PE-NMe2 16:0_18:1

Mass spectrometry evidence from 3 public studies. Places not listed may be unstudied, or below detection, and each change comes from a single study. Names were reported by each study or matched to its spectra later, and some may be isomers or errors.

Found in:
• Hep3B cells (Homo sapiens)	2 studies

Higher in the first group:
• adipose tissue of wild-caught male Mozambique tilapia from Loskop Dam; pansteatitis vs healthy, in males: 4.4x (n=9)

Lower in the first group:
• human Hep3B cells expressing wild-type PNPLA3; oleic acid (24 h) vs basal medium, in wild-type PNPLA3 cells: 3.5x (n=12)
• human Hep3B cells expressing PNPLA3(I148M); oleic acid (24 h) vs basal medium, in PNPLA3(I148M) cells: 5.5x (n=12)